Flavin-containing monooxygenase (Fmo-1) in Drosophila melanogaster

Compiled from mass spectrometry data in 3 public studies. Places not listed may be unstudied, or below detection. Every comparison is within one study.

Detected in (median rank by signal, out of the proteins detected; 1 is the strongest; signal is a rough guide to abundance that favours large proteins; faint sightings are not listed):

  prepupa [no. 2300 of 6900 (1 study)]
  larva [no. 2200 of 5000 (1 study)]
  head [no. 2400 of 5100 (2 studies, 2300 to 2600)]